# PA14_58230 – DUF2135 domain-containing protein, Pseudomonas aeruginosa

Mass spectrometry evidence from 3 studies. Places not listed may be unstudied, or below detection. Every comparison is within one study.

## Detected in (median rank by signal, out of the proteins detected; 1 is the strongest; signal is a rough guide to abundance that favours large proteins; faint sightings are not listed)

• pellicle biofilm; #1200 of 1800 (1 study)

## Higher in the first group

• Pseudomonas aeruginosa UCBPP-PA14 cells in MOPS minimal medium | nutrient-replete growth vs 48 h nitrogen starvation | 2-fold (n=4)

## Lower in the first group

• Pseudomonas aeruginosa PA14 cells grown in metal-replete chemically defined medium | 10 µM calprotectin vs untreated | quantified only in Control (n=5)